# Sus scrofa Folate binding protein (FOLR2)

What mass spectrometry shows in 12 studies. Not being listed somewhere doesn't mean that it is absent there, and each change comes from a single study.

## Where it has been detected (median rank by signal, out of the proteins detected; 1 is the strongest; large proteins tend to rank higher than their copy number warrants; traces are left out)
articular cartilage [#180 of 520 (1 study)]
lung [#1300 of 6100 (1 study)]
liver [#830 of 1900 (1 study)]
pituitary gland [#1800 of 6400 (1 study)]
lung [#1900 of 4600 (1 study)]
fermented sausage (Sus scrofa with Lactococcus lactis) [#1300 of 1900 (1 study)]
breast [#1400 of 2200 (1 study)]
longissimus dorsi muscle [#2500 of 5100 (1 study)]
anterior pituitary cells [#2900 of 6400 (1 study)]
left atrium [#3200 of 5200 (1 study)]
left ventricle [#3400 of 5000 (1 study)]

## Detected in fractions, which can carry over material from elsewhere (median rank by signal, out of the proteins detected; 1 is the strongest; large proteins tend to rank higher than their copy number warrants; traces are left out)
seminal plasma, extracellular vesicles [#260 of 1500 (2 studies, 210 to 310)]